== DnaJ heat shock protein family (Hsp40) member A2 (dnaja2), Xenopus tropicalis ==

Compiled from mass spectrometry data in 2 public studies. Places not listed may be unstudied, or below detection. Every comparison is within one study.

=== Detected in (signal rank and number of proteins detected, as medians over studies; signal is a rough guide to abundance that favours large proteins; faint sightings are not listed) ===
toe tip with claw: rank 900 of 2100 (1 study)
toe tip: rank 970 of 2300 (1 study)
embryo: rank 1200 of 1900 (1 study)
back skin: rank 1300 of 2100 (1 study)

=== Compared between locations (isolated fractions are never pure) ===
Xenopus tropicalis; clawed inner toe tips vs back skin: 2.3x higher (n=3)